Trnt1 – CCA tRNA nucleotidyltransferase 1, mitochondrial, Rattus norvegicus

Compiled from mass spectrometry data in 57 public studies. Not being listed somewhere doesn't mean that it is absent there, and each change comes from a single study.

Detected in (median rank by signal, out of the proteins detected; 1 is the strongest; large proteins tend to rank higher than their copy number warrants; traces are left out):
* INS-1E cells [rank 930 of 10000 (1 study)]
* RCS cells [rank 770 of 3400 (1 study)]
* R28 cells [rank 900 of 4200 (1 study)]
* left ventricle [rank 1100 of 5400 (1 study)]
* right ventricle [rank 1200 of 5300 (1 study)]
* heart [rank 1300 of 4300 (8 studies, middle half 1200 to 1500)]
* left atrium [rank 1500 of 5600 (1 study)]
* PC12 cells [rank 1300 of 3900 (1 study)]
* NR8383 cells [rank 1600 of 6000 (1 study)]
* primitive heart tube [rank 1800 of 7100 (1 study)]
* right atrium [rank 1600 of 5700 (1 study)]
* heart primordium [rank 1900 of 7200 (1 study)]
* hippocampus [rank 1900 of 6800 (4 studies, 1800 to 4500)]
* spermatocytes [rank 1500 of 4300 (1 study)]
* cardiomyocytes [rank 1600 of 4200 (2 studies, 1600 to 1700)]
* kidney [rank 2200 of 7300 (3 studies, 2000 to 2400)]
* prostate [rank 1600 of 3900 (1 study)]
* spermatids [rank 1700 of 4200 (1 study)]
* Sertoli cells [rank 1700 of 4400 (1 study)]
* kidney tubules [rank 2100 of 5900 (1 study)]
* INS-1 cells [rank 2000 of 5000 (1 study)]
* testis [rank 1900 of 4400 (2 studies)]
* neurointermediate lobe of pituitary [rank 2500 of 7400 (2 studies, 1400 to 3500)]
* nucleus accumbens [rank 2200 of 5900 (2 studies, 1600 to 2900)]
* heart left ventricle [rank 1700 of 3300 (4 studies, 1300 to 1800)]
* brain [rank 2300 of 6100 (2 studies, 1700 to 3000)]
* cerebellum molecular layer [rank 2200 of 5100 (1 study)]
* frontal cortex [rank 2400 of 5800 (2 studies, 1500 to 3300)]
* glomerulus [rank 2500 of 6200 (1 study)]
* medial prefrontal cortex [rank 2100 of 4500 (1 study)]
* oligodendrocyte precursor cells [rank 1900 of 3400 (1 study)]
* cortical neurons [rank 2300 of 4700 (1 study)]
* thymus [rank 2100 of 3800 (1 study)]
* cerebellar white matter [rank 2400 of 4900 (1 study)]
* liver [rank 2100 of 3700 (7 studies, 1500 to 2200)]
* atrial cardiomyocytes [rank 2400 of 4400 (1 study)]
* astrocytes [rank 2200 of 3700 (1 study)]
* lung [rank 3200 of 7600 (2 studies, 2500 to 3900)]
* cultured neuronal cells [rank 3200 of 6300 (1 study)]
* bone marrow mesenchymal stromal cells [rank 4300 of 7300 (1 study)]
* spinal cord [rank 4200 of 6700 (2 studies, 3600 to 4700)]

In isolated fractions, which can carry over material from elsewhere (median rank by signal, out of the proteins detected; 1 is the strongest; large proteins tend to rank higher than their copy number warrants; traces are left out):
* INS-1E cells, cytoplasm [rank 700 of 6800 (1 study)]
* INS-1E cells, membranes [rank 1300 of 9300 (1 study)]
* frontal cortex, synaptosomes [rank 1500 of 6700 (1 study)]

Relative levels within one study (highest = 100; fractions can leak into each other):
* left ventricle 100, right ventricle 81, left atrium 47, right atrium 42
* fractions of INS-1E cells: cytoplasm 100, whole 50, membranes 32, nucleus 7

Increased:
* angiotumoroids of primary rat breast tumor cells co-cultured with adipose-derived microvascular fragments in low-attachment culture vs spheroids of primary rat breast tumor cells grown in low-attachment culture; angiotumoroid (tumor cells plus microvascular fragments) vs tumor cell spheroid: 1.5x (n=4)
* membrane-enriched fraction of rat L6 myoblast cell line differentiated into myotubes; 3 days of differentiation vs undifferentiated myoblasts: 1.4x (n=3)
* membrane-enriched fraction of rat L6 myoblast cell line differentiated into myotubes; 7-day myotubes vs undifferentiated myoblasts: 2x (n=3)

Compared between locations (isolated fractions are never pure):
* Rattus norvegicus INS-1E cells; membrane fraction vs total lysate: 1.9x lower (n=3)
* Rattus norvegicus INS-1E cells; nucleus vs total lysate: 8x lower (n=3)
* heart tissue of rats; left atrium vs left ventricle: 2x lower (n=3)
* Rattus norvegicus; lung vs kidney: 1.6x lower (n=4)
* heart tissue of rats; right atrium vs right ventricle: 1.8x lower (n=3)